Title: Protein MULTIPLE CHLOROPLAST DIVISION SITE 1 (MCD1) in Arabidopsis thaliana

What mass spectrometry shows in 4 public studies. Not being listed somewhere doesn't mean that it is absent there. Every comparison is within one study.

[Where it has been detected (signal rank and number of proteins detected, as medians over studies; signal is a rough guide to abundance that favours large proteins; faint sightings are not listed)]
- whole plant | #3700 of 10000 (1 study)
- seedling | #3200 of 5400 (2 studies, 2900 to 3500)
- seed | #4700 of 7800 (1 study)